# Schizosaccharomyces pombe rps801 – Small ribosomal subunit protein eS8A

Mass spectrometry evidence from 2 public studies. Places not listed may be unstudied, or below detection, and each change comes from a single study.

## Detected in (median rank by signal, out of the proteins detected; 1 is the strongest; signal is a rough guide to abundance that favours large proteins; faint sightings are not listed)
• cultured cells [#820 of 1200 (1 study)]

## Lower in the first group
• phosphate-free medium for 4 h vs before starvation — Schizosaccharomyces pombe whole-cell lysates — 1.4×
• phosphate-free medium for 8 h vs before starvation — Schizosaccharomyces pombe whole-cell lysates — 2.2×
• phosphate-free medium for 12 h vs before starvation — Schizosaccharomyces pombe whole-cell lysates — 3.1×
• phosphate-free medium for 24 h vs before starvation — Schizosaccharomyces pombe whole-cell lysates — 3.7×